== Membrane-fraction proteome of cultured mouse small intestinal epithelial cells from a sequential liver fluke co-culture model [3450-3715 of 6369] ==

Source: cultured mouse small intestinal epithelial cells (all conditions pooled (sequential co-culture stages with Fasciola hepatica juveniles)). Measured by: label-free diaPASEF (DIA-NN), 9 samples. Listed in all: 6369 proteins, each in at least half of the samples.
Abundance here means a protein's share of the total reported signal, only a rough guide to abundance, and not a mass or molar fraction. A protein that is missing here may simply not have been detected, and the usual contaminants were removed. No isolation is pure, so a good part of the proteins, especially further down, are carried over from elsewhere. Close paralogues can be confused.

gene_name	protein_id	name	abundance (ppm)	seen_in	known_location
Mthfd2l	D3YZG8	Bifunctional methylenetetrahydrofolate dehydrogenase/cyclohydrolase 2, mitochondrial	34	9/9	mitochondrion
Nans	Q99J77	N-acetylneuraminate-9-phosphate synthase	34	9/9	cytoplasm
Mlycd	Q99J39	Malonyl-CoA decarboxylase, mitochondrial	34	9/9	cytoplasm and mitochondrion
Nom1	Q3UFM5	Nucleolar MIF4G domain-containing protein 1	34	9/9	nucleus and nucleolus
Ddx31	Q6NZQ2	ATP-dependent DNA helicase DDX31	34	9/9	nucleus and nucleolus
Rftn1	Q6A0D4	Raftlin	34	9/9	cell membrane and cytoplasm
Esf1	Q3V1V3	ESF1 homolog	33	9/9	nucleus and nucleolus
Kifc1	Q9QWT9	Kinesin-like protein KIFC1	33	9/9	nucleus and cytoplasm
Acbd5	Q5XG73	Acyl-CoA-binding domain-containing protein 5	33	9/9	peroxisome
Mfap3l	Q9D3X9	Microfibrillar-associated protein 3-like	33	9/9	cell membrane and nucleus
Ccdc22	Q9JIG7	Coiled-coil domain-containing protein 22	33	9/9	endosome and cytoplasm
Tmem161a	Q8VCA6	Transmembrane protein 161A	33	9/9	membrane
Ctdsp1	P58466	Carboxy-terminal domain RNA polymerase II polypeptide A small phosphatase 1	33	9/9	nucleus
Twf2	Q9Z0P5	Twinfilin-2	33	9/9	cytoplasm and cytoskeleton
Uck2	Q99PM9	Uridine-cytidine kinase 2	33	9/9	
Ddx28	Q9CWT6	Probable ATP-dependent RNA helicase DDX28	33	9/9	nucleus and mitochondrion
Mast4	Q811L6	Microtubule-associated serine/threonine-protein kinase 4	33	9/9	cytoplasm
Slc25a32	Q8BMG8	Solute carrier family 25 member 32	33	9/9	mitochondrion
Stx16	Q8BVI5	Syntaxin-16	33	9/9	Golgi
Eml1	Q05BC3	Echinoderm microtubule-associated protein-like 1	33	9/9	cytoplasm and perinuclear region
Prkra	Q9WTX2	Interferon-inducible double-stranded RNA-dependent protein kinase activator A	33	9/9	cytoplasm and perinuclear region
Pdcl	Q9DBX2	Phosducin-like protein	33	8/9	cell projection and cilium
Lrig1	P70193	Leucine-rich repeats and immunoglobulin-like domains protein 1	33	9/9	cell membrane
Inppl1	Q6P549	Phosphatidylinositol 3,4,5-trisphosphate 5-phosphatase 2	33	9/9	cytoplasm and cytosol
Gpkow	Q56A08	G-patch domain and KOW motifs-containing protein	33	9/9	nucleus
Snx12	O70493	Sorting nexin-12	33	9/9	membrane
P2rx7	Q9Z1M0	P2X purinoceptor 7	33	9/9	cell membrane
Fgd5	Q80UZ0	FYVE, RhoGEF and PH domain-containing protein 5	33	9/9	cytoplasm and cytoskeleton
Cwc22	Q8C5N3	Pre-mRNA-splicing factor CWC22 homolog	33	9/9	nucleus
Robo4	Q8C310	Roundabout homolog 4	33	9/9	
Tbc1d1	Q60949	TBC1 domain family member 1	33	9/9	nucleus
Ankrd50	F7BE84	Ankyrin repeat domain 50	33	9/9	
Rabl6	Q5U3K5	Rab-like protein 6	33	9/9	nucleus and cytoplasm
Pycr3	Q9DCC4	Pyrroline-5-carboxylate reductase 3	33	9/9	cytoplasm
Wdr74	Q8VCG3	WD repeat-containing protein 74	33	9/9	nucleus and nucleolus
Med1	Q925J9	Mediator of RNA polymerase II transcription subunit 1	33	9/9	nucleus
Anpep	P97449	Aminopeptidase N	33	9/9	cell membrane
Pdia5	Q921X9	Protein disulfide-isomerase A5	33	9/9	endoplasmic reticulum
Exosc2	Q8VBV3	Exosome complex component RRP4	33	9/9	cytoplasm and nucleus
Mrpl51	Q9CPY1	Large ribosomal subunit protein mL51	33	9/9	mitochondrion
Dhx36	Q8VHK9	ATP-dependent DNA/RNA helicase DHX36	33	9/9	nucleus and cytoplasm
Fam114a2	Q8VE88	Protein FAM114A2	33	9/9	
Vps13c	Q8BX70	Intermembrane lipid transfer protein VPS13C	33	9/9	mitochondrion and lipid droplet
Entpd6	Q3U0P5	Ectonucleoside triphosphate diphosphohydrolase 6	33	9/9	Golgi and secreted
Dennd3	A2RT67	DENN domain-containing protein 3	33	9/9	cytoplasm
Polr1d	P97304	DNA-directed RNA polymerases I and III subunit RPAC2	33	9/9	nucleus and nucleolus
Gpatch11	Q3UFS4	G patch domain-containing protein 11	33	9/9	chromosome and centromere
Ap1ar	E9PYF7	AP1AR	33	9/9	
Twsg1	Q9EP52	Twisted gastrulation protein homolog 1	33	9/9	secreted
Vps4a	Q8VEJ9	Vacuolar protein sorting-associated protein 4A	33	9/9	late endosome membrane and midbody
Metap1	Q8BP48	Methionine aminopeptidase 1	33	9/9	cytoplasm
Itpr2	Q9Z329	Inositol 1,4,5-trisphosphate-gated calcium channel ITPR2	32	9/9	endoplasmic reticulum and cytoplasmic vesicle
Lpgat1	Q91YX5	Acyl-CoA:lysophosphatidylglycerol acyltransferase 1	32	9/9	endoplasmic reticulum
Pxn	Q8VI36	Paxillin	32	9/9	cytoplasm and cytoskeleton
Nop53	Q8BK35	Ribosome biogenesis protein NOP53	32	9/9	nucleus and nucleolus
Cdk11b	P24788	Cyclin-dependent kinase 11B	32	9/9	
Ptpn23	Q6PB44	Tyrosine-protein phosphatase non-receptor type 23	32	9/9	nucleus and cytoplasm
Rbbp6	P97868	E3 ubiquitin-protein ligase RBBP6	32	9/9	nucleus and nucleolus
Hmga2	P52927	High mobility group protein HMGI-C	32	9/9	nucleus
Cul5	Q9D5V5	Cullin-5	32	9/9	nucleus
Hmgb2	P30681	High mobility group protein B2	32	9/9	nucleus and chromosome
Ggcx	Q9QYC7	Vitamin K-dependent gamma-carboxylase	32	9/9	endoplasmic reticulum
Drap1	Q9D6N5	Dr1-associated corepressor	32	9/9	nucleus
Cd1d1/Cd1d2	P11609	Antigen-presenting glycoprotein CD1d1	32	9/9	cell membrane and endosome membrane
Tmem9	Q9CR23	Proton-transporting V-type ATPase complex assembly regulator TMEM9	32	9/9	lysosome and late endosome membrane
Eif2d	Q61211	Eukaryotic translation initiation factor 2D	32	9/9	cytoplasm
Entpd5	Q9WUZ9	Ectonucleoside triphosphate diphosphohydrolase 5	32	9/9	endoplasmic reticulum and secreted
Timm17a	Q9Z0V8	Mitochondrial import inner membrane translocase subunit Tim17-A	32	9/9	mitochondrion
Ogfod3	Q9D136	2-oxoglutarate and iron-dependent oxygenase domain-containing protein 3	32	9/9	membrane
Trappc2l	Q9JME7	Trafficking protein particle complex subunit 2-like protein	32	9/9	cytoplasm and perinuclear region
Cadps2	Q8BYR5	Calcium-dependent secretion activator 2	32	6/9	cytoplasmic vesicle membrane and synapse
Pip4k2b	Q80XI4	Phosphatidylinositol 5-phosphate 4-kinase type-2 beta	32	9/9	endoplasmic reticulum and cell membrane
Cuta	Q9CQ89	Protein CutA	32	9/9	
Ascc2	Q91WR3	Activating signal cointegrator 1 complex subunit 2	32	9/9	nucleus
Gm56451	A0A338P6I9	Predicted gene, 56451	32	9/9	
Abcc5	Q9R1X5	ATP-binding cassette sub-family C member 5	32	9/9	basolateral cell membrane and Golgi
Skp2	Q9Z0Z3	S-phase kinase-associated protein 2	32	8/9	cytoplasm and nucleus
Rbm22	Q8BHS3	Pre-mRNA-splicing factor RBM22	32	9/9	nucleus and cytoplasm
Oaf	Q8QZR4	Out at first protein homolog	32	9/9	
Hmgn2	P09602	Non-histone chromosomal protein HMG-17	32	9/9	nucleus and cytoplasm
Gpat4	Q8K2C8	Glycerol-3-phosphate acyltransferase 4	32	9/9	endoplasmic reticulum
Dram2	Q9CR48	DNA damage-regulated autophagy modulator protein 2	32	9/9	lysosome and photoreceptor inner segment
Rbmx2	Q8R0F5	RNA-binding motif protein, X-linked 2	32	9/9	nucleus
Qrsl1	Q9CZN8	Glutamyl-tRNA(Gln) amidotransferase subunit A, mitochondrial	32	9/9	mitochondrion
Gm2a	Q60648	Ganglioside GM2 activator	32	7/9	lysosome
Dhrs13	Q5SS80	Dehydrogenase/reductase SDR family member 13	32	9/9	secreted
Arrb1	Q8BWG8	Beta-arrestin-1	32	9/9	cytoplasm and nucleus
Ugcg	O88693	Ceramide glucosyltransferase	32	9/9	Golgi
Rpa2	Q62193	Replication protein A 32 kDa subunit	32	9/9	nucleus and pml body
Slc37a4	A0A1L1SUI3	Solute carrier family 37 (glucose-6-phosphate transporter), member 4	32	9/9	
Gfus	P23591	GDP-L-fucose synthase	32	9/9	
Lta4h	P24527	Leukotriene A-4 hydrolase	32	9/9	cytoplasm
Slc30a5	Q8R4H9	Proton-coupled zinc antiporter SLC30A5	32	9/9	Golgi and cytoplasmic vesicle
Fam185a	Q7TPD2	Protein FAM185A	32	9/9	
Cyp1b1	Q64429	Cytochrome P450 1B1	32	9/9	endoplasmic reticulum and microsome membrane
Polrmt	Q8BKF1	DNA-directed RNA polymerase, mitochondrial	32	9/9	mitochondrion
Efcab14	Q8BGQ6	EF-hand calcium-binding domain-containing protein 14	32	8/9	
Arhgap1	Q5FWK3	Rho GTPase-activating protein 1	32	9/9	cytoplasm
Ccs	Q9WU84	Copper chaperone for superoxide dismutase	32	9/9	cytoplasm
Ube3a	O08759	Ubiquitin-protein ligase E3A	32	9/9	cytoplasm and nucleus
Mbd2	Q9Z2E1	Methyl-CpG-binding domain protein 2	32	9/9	nucleus and chromosome
Baz1b	Q9Z277	Tyrosine-protein kinase BAZ1B	32	9/9	nucleus
Larp4b	Q6A0A2	La-related protein 4B	32	9/9	cytoplasm and cytosol
Dda1	Q9D9Z5	DET1- and DDB1-associated protein 1	31	9/9	
Me3	Q8BMF3	NADP-dependent malic enzyme, mitochondrial	31	9/9	mitochondrion
Supt6h	Q62383	Transcription elongation factor SPT6	31	9/9	nucleus
Guk1	Q64520	Guanylate kinase	31	9/9	photoreceptor inner segment and cytoplasm
Rasa3	Q60790	Ras GTPase-activating protein 3	31	9/9	
Vps35l	Q8BWQ6	VPS35 endosomal protein-sorting factor-like	31	9/9	membrane and endosome
Ufc1	Q9CR09	Ubiquitin-fold modifier-conjugating enzyme 1	31	9/9	
Edem2	Q8BJT9	ER degradation-enhancing alpha-mannosidase-like protein 2	31	9/9	endoplasmic reticulum
Stmn1	P54227	Stathmin	31	8/9	cytoplasm and cytoskeleton
Bicd2	Q921C5	Protein bicaudal D homolog 2	31	9/9	Golgi and cytoplasm
Rbm6	S4R1W5	RNA binding motif protein 6	31	9/9	
Rere	Q80TZ9	Arginine-glutamic acid dipeptide repeats protein	31	8/9	nucleus and pml body
Spg7	Q3ULF4	Mitochondrial inner membrane m-AAA protease component paraplegin	31	9/9	mitochondrion
Kdelr2	Q9CQM2	ER lumen protein-retaining receptor 2	31	9/9	endoplasmic reticulum and Golgi
Prpf38b	Q80SY5	Pre-mRNA-splicing factor 38B	31	9/9	nucleus
Cog7	Q3UM29	Conserved oligomeric Golgi complex subunit 7	31	9/9	Golgi
Selenoh	Q3UQA7	Selenoprotein H	31	7/9	
Gpatch8	A2A6A1	G patch domain-containing protein 8	31	9/9	
Mrpl10	Q3TBW2	Large ribosomal subunit protein uL10m	31	9/9	mitochondrion
Ptpn12	P35831	Tyrosine-protein phosphatase non-receptor type 12	31	9/9	cytoplasm and cell junction
Tmem129	Q8K304	E3 ubiquitin-protein ligase TM129	31	9/9	endoplasmic reticulum
Yif1a	Q91XB7	Protein YIF1A	31	9/9	endoplasmic reticulum and Golgi
Cbr3	Q8K354	Carbonyl reductase [NADPH] 3	31	9/9	cytoplasm
Ppp5c	Q60676	Serine/threonine-protein phosphatase 5	31	9/9	nucleus and cytoplasm
St3gal1	P54751	CMP-N-acetylneuraminate-beta-galactosamide-alpha-2,3-sialyltransferase 1	31	9/9	Golgi and secreted
Septin10	Q8C650	Septin-10	31	9/9	cytoplasm and cytoskeleton
Atrnl1	Q6A051	Attractin-like protein 1	31	9/9	cell membrane
Ncbp3	Q8BZR9	Nuclear cap-binding protein subunit 3	31	9/9	nucleus and cytoplasm
Txlna	Q6PAM1	Alpha-taxilin	31	8/9	
Rcc2	Q8BK67	Protein RCC2	31	9/9	nucleus and nucleolus
Rhbdf2	Q80WQ6	Inactive rhomboid protein 2	31	9/9	endoplasmic reticulum
Med10	Q9CXU0	Mediator of RNA polymerase II transcription subunit 10	31	9/9	nucleus
Pigx	Q99LV7	GPI alpha-1,4-mannosyltransferase I, stabilizing subunit	31	9/9	endoplasmic reticulum
Pola2	P33611	DNA polymerase alpha subunit B	31	9/9	nucleus
Samd9l	Q69Z37	Sterile alpha motif domain-containing protein 9-like	31	9/9	early endosome and mitochondrion
Tmem254	P0DN89	Transmembrane protein 254	31	9/9	membrane
Mrfap1	Q9CQL7	MORF4 family-associated protein 1	31	9/9	nucleus and cytoplasm
Prkca	P20444	Protein kinase C alpha type	31	9/9	cytoplasm and cell membrane
Hdgfl2	Q3UMU9	Hepatoma-derived growth factor-related protein 2	31	9/9	cytoplasm and nucleus
Ube2z	Q3UE37	Ubiquitin-conjugating enzyme E2 Z	31	9/9	cytoplasm and nucleus
Fyttd1	Q91Z49	UAP56-interacting factor	31	9/9	nucleus and nucleoplasm
Ttc9	Q3V038	Tetratricopeptide repeat protein 9A	31	9/9	
Wapl	Q65Z40	Wings apart-like protein homolog	31	9/9	nucleus and chromosome
Mcm3ap	Q9WUU9	Germinal-center associated nuclear protein	31	9/9	cytoplasm and nucleus
Rap1gds1	E9Q912	Rap1 GTPase-GDP dissociation stimulator 1	31	9/9	cytoplasm and cytosol
Mmrn2	A6H6E2	Multimerin-2	31	9/9	secreted and extracellular space
Ppp2r5e	Q61151	Serine/threonine-protein phosphatase 2A 56 kDa regulatory subunit epsilon isoform	31	9/9	cytoplasm
Edf1	Q9JMG1	Endothelial differentiation-related factor 1	31	9/9	cytoplasm and nucleus
Sele	Q00690	E-selectin	31	9/9	cell membrane
Noc4l	Q8BHY2	Nucleolar complex protein 4 homolog	31	9/9	nucleus and nucleolus
Gmfb	Q9CQI3	Glia maturation factor beta	31	9/9	
Sema4b	Q62179	Semaphorin-4B	31	9/9	membrane
Lrrfip1	Q3UZ39	Leucine-rich repeat flightless-interacting protein 1	31	9/9	nucleus and cytoplasm
Prmt3	Q922H1	Protein arginine N-methyltransferase 3	31	9/9	cytoplasm and cytosol
Ube4a	E9Q735	Ubiquitin conjugation factor E4 A	31	9/9	cytoplasm
Sap130	Q8BIH0	Histone deacetylase complex subunit SAP130	31	9/9	nucleus
Arl15	Q8BGR6	ADP-ribosylation factor-like protein 15	30	9/9	
Pkd2	O35245	Polycystin-2	30	9/9	cell projection and cilium membrane
Srpk1	O70551	SRSF protein kinase 1	30	9/9	cytoplasm and nucleus
Fhod1	Q6P9Q4	FH1/FH2 domain-containing protein 1	30	9/9	cytoplasm and cytosol
Gid8	Q9D7M1	Glucose-induced degradation protein 8 homolog	30	9/9	cytoplasm and nucleus
Ddah1	Q9CWS0	N(G),N(G)-dimethylarginine dimethylaminohydrolase 1	30	9/9	
Atp11a	P98197	Phospholipid-transporting ATPase IH	30	9/9	cell membrane and early endosome
Tmem168	Q91VX9	Transmembrane protein 168	30	9/9	nucleus
Wdr91	Q7TMQ7	WD repeat-containing protein 91	30	9/9	early endosome membrane and late endosome membrane
Slc17a5	Q8BN82	Sialin	30	9/9	basolateral cell membrane and cytoplasmic vesicle
Plgrkt	Q9D3P8	Plasminogen receptor (KT)	30	9/9	cell membrane
Dhx37	Q6NZL1	DEAH (Asp-Glu-Ala-His) box polypeptide 37	30	9/9	
Dpy19l1	A6X919	Protein C-mannosyl-transferase DPY19L1	30	9/9	endoplasmic reticulum
Ctps2	P70303	CTP synthase 2	30	9/9	
Vezt	Q3ZK22	Vezatin	30	9/9	cell membrane and cell projection
Exog	Q8C163	Nuclease EXOG, mitochondrial	30	9/9	mitochondrion
2310061I04Rik	B8JJ66	RIKEN cDNA 2310061I04 gene	30	9/9	
Grk2	Q99MK8	Beta-adrenergic receptor kinase 1	30	9/9	cytoplasm and cell membrane
Slc10a7	Q5PT53	Sodium/bile acid cotransporter 7	30	9/9	cell membrane and endoplasmic reticulum
Sec16a	E9QAT4	Protein transport protein Sec16A	30	9/9	endoplasmic reticulum and Golgi
Pdcd5	P56812	Programmed cell death protein 5	30	9/9	
Imp3	Q921Y2	U3 small nucleolar ribonucleoprotein protein IMP3	30	9/9	nucleus and nucleolus
Dnaaf10	Q8BGF3	Dynein axonemal assembly factor 10	30	9/9	dynein axonemal particle
Chordc1	Q9D1P4	Cysteine and histidine-rich domain-containing protein 1	30	9/9	
Oga	Q9EQQ9	Protein O-GlcNAcase	30	9/9	cytoplasm and nucleus
St3gal2	Q11204	CMP-N-acetylneuraminate-beta-galactosamide-alpha-2,3-sialyltransferase 2	30	9/9	Golgi and secreted
Dock7	Q8R1A4	Dedicator of cytokinesis protein 7	30	9/9	cell projection and axon
Sgms1	Q8VCQ6	Phosphatidylcholine:ceramide cholinephosphotransferase 1	30	9/9	Golgi
Auh	Q9JLZ3	Methylglutaconyl-CoA hydratase, mitochondrial	30	9/9	mitochondrion
Polr2c	P97760	DNA-directed RNA polymerase II subunit RPB3	30	9/9	nucleus
Isg20l2	Q3U1G5	Interferon-stimulated 20 kDa exonuclease-like 2	30	9/9	nucleus and nucleolus
Nob1	Q8BW10	RNA-binding protein NOB1	30	9/9	nucleus
Rnpep	Q8VCT3	Aminopeptidase B	30	9/9	secreted
Ccdc86	Q9JJ89	Coiled-coil domain-containing protein 86	30	9/9	nucleus and chromosome
Nkap	Q9D0F4	NF-kappa-B-activating protein	30	9/9	nucleus
Ctdnep1	Q3TP92	CTD nuclear envelope phosphatase 1	30	9/9	endoplasmic reticulum and nucleus
Trip10	Q8CJ53	Cdc42-interacting protein 4	30	9/9	cytoplasm and cytoskeleton
Brd2	Q7JJ13	Bromodomain-containing protein 2	30	9/9	nucleus and chromosome
Calhm2	Q8VEC4	Calcium homeostasis modulator protein 2	30	9/9	cell membrane
Mpdz	Q8VBX6	Multiple PDZ domain protein	30	9/9	cell membrane and apical cell membrane
Rbm33	Q9CXK9	RNA-binding protein 33	30	9/9	nucleus and cytoplasm
Slc1a5	P51912	Neutral amino acid transporter B(0)	30	9/9	cell membrane and melanosome
Rpia	P47968	Ribose-5-phosphate isomerase	30	9/9	
Timp1	P12032	Metalloproteinase inhibitor 1	30	9/9	secreted
Chchd6	Q91VN4	MICOS complex subunit Mic25	30	9/9	mitochondrion
Ubap2	Q91VX2	Ubiquitin-associated protein 2	30	9/9	nucleus and chromosome
Clcn5	Q9WVD4	H(+)/Cl(-) exchange transporter 5	30	9/9	Golgi and endosome membrane
Kif15	Q6P9L6	Kinesin-like protein KIF15	30	9/9	cytoplasm and cytoskeleton
Wdr46	Q9Z0H1	WD repeat-containing protein 46	30	9/9	nucleus and nucleolus
Herpud2	Q9JJC9	Homocysteine-responsive endoplasmic reticulum-resident ubiquitin-like domain member 2 protein	30	9/9	membrane
Dctn5	Q9QZB9	Dynactin subunit 5	30	8/9	cytoplasm and cytoskeleton
Xrcc1	Q60596	DNA repair protein XRCC1	30	9/9	nucleus and chromosome
Knop1	Q9Z2Q2	Lysine-rich nucleolar protein 1	30	9/9	nucleus and nucleolus
Golm1	Q91XA2	Golgi membrane protein 1	30	9/9	Golgi
Ugp2	Q91ZJ5	UTP--glucose-1-phosphate uridylyltransferase	30	9/9	cytoplasm
Arl6ip4	Q9JM93	ADP-ribosylation factor-like protein 6-interacting protein 4	30	9/9	nucleus and nucleolus
Klhl9	Q6ZPT1	Kelch-like protein 9	30	9/9	
Tnk2	O54967	Activated CDC42 kinase 1	30	9/9	cell membrane and nucleus
Fzd7	Q61090	Frizzled-7	30	9/9	cell membrane and endosome membrane
Gnb3	Q61011	Guanine nucleotide-binding protein G(I)/G(S)/G(T) subunit beta-3	29	8/9	
Tnfaip2	Q61333	Tumor necrosis factor alpha-induced protein 2	29	9/9	
Alg8	Q6P8H8	Dolichyl pyrophosphate Glc1Man9GlcNAc2 alpha-1,3-glucosyltransferase	29	9/9	endoplasmic reticulum
Pex5	O09012	Peroxisomal targeting signal 1 receptor	29	9/9	cytoplasm and cytosol
Gulp1	Q8K2A1	PTB domain-containing engulfment adapter protein 1	29	9/9	cytoplasm
Tyw1	Q8BJM7	S-adenosyl-L-methionine-dependent tRNA 4-demethylwyosine synthase TYW1	29	9/9	
Pecr	Q99MZ7	Peroxisomal trans-2-enoyl-CoA reductase	29	9/9	peroxisome
Mfn2	Q80U63	Mitofusin-2	29	9/9	mitochondrion
Chd1	P40201	Chromodomain-helicase-DNA-binding protein 1	29	9/9	nucleus and cytoplasm
Ddx49	Q4FZF3	Probable ATP-dependent RNA helicase DDX49	29	9/9	nucleus and nucleolus
Pdlim4	P70271	PDZ and LIM domain protein 4	29	9/9	cytoplasm and cytoskeleton
Gyg1	Q9R062	Glycogenin-1	29	9/9	cytoplasm and nucleus
Gtf2h2	Q9JIB4	General transcription factor IIH subunit 2	29	9/9	nucleus
Sh3pxd2b	A2AAY5	SH3 and PX domain-containing protein 2B	29	9/9	cytoplasm and cell projection
Tk2	Q9R088	Thymidine kinase 2, mitochondrial	29	9/9	mitochondrion
Timm21	Q8CCM6	Mitochondrial import inner membrane translocase subunit Tim21	29	9/9	mitochondrion
Ten1	Q9D7K2	CST complex subunit TEN1	29	9/9	nucleus and chromosome
Prorp	Q8JZY4	Mitochondrial ribonuclease P catalytic subunit	29	9/9	mitochondrion
Nek7	Q9ES74	Serine/threonine-protein kinase Nek7	29	9/9	nucleus and cytoplasm
Plxna4	Q80UG2	Plexin-A4	29	9/9	cell membrane
Pdss2	Q33DR3	All trans-polyprenyl-diphosphate synthase PDSS2	29	9/9	mitochondrion
Alg3	Q8K2A8	Dol-P-Man:Man(5)GlcNAc(2)-PP-Dol alpha-1,3-mannosyltransferase	29	9/9	endoplasmic reticulum
Jak3	Q62137	Tyrosine-protein kinase JAK3	29	7/9	endomembrane system and cytoplasm
Suds3	Q8BR65	Sin3 histone deacetylase corepressor complex component SDS3	29	9/9	nucleus
Slc9a6	A1L3P4	Sodium/hydrogen exchanger 6	29	9/9	endosome membrane and recycling endosome membrane
Sec24a	Q3U2P1	Protein transport protein Sec24A	29	9/9	cytoplasmic vesicle and copii-coated vesicle membrane
Rsl24d1	Q99L28	Probable ribosome biogenesis protein RLP24	29	9/9	nucleus and nucleolus
Utp14a	Q640M1	U3 small nucleolar RNA-associated protein 14 homolog A	29	9/9	nucleus and nucleolus
Borcs6	Q9D6W8	BLOC-1-related complex subunit 6	29	9/9	lysosome
Xpo4	Q9ESJ0	Exportin-4	29	9/9	cytoplasm and nucleus
Tax1bp1	Q3UKC1	Tax1-binding protein 1 homolog	29	9/9	cytoplasm and mitochondrion
Slc12a5/Slc12a6	Q91V14	Solute carrier family 12 member 5	29	9/9	cell membrane and cell projection
Nfrkb	Q6PIJ4	Nuclear factor related to kappa-B-binding protein	29	9/9	nucleus
Decr2	Q9WV68	Peroxisomal 2,4-dienoyl-CoA reductase [(3E)-enoyl-CoA-producing]	29	9/9	peroxisome
Vps11	Q91W86	Vacuolar protein sorting-associated protein 11 homolog	29	9/9	late endosome membrane and lysosome
Hspa1b/Hspa1a	P17879	Heat shock 70 kDa protein 1B	29	9/9	cytoplasm and cytoskeleton
Spr	Q64105	Sepiapterin reductase	29	9/9	cytoplasm
Fam98a	Q3TJZ6	Protein FAM98A	29	9/9	
Numbl	O08919	Numb-like protein	29	9/9	cytoplasm
Qrich1	Q3UA37	Transcriptional regulator QRICH1	29	9/9	nucleus and cytoplasm
Trmt5	Q9D0C4	tRNA (guanine(37)-N(1))-methyltransferase	29	9/9	mitochondrion and nucleus
Atp9b	P98195	Probable phospholipid-transporting ATPase IIB	29	9/9	Golgi
Ints8	Q80V86	Integrator complex subunit 8	29	9/9	nucleus and chromosome
Sdhaf3	Q8BQU3	Succinate dehydrogenase assembly factor 3, mitochondrial	29	9/9	mitochondrion
Gtf3c3	Q3TMP1	General transcription factor IIIC, polypeptide 3	29	9/9	
Ptma	P26350	Prothymosin alpha	29	9/9	nucleus
Mphosph10	Q810V0	U3 small nucleolar ribonucleoprotein protein MPP10	29	9/9	nucleus and nucleolus
Cdc40	Q9DC48	Pre-mRNA-processing factor 17	29	9/9	nucleus